== dars1.L, Aspartate--tRNA ligase, cytoplasmic in Xenopus laevis ==

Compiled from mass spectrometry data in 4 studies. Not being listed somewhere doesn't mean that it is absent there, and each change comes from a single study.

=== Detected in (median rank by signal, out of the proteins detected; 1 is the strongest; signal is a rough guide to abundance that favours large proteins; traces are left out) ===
- oocytes	rank 290 of 5100 (1 study)
- animal cap blastomeres	rank 120 of 740 (1 study)

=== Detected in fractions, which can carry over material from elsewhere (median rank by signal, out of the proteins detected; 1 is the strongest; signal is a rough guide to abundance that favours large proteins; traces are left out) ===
- egg extract, sucrose gradient fraction	rank 210 of 2000 (1 study)
- D11 blastomere, aspirated subcellular portion	rank 340 of 1200 (1 study)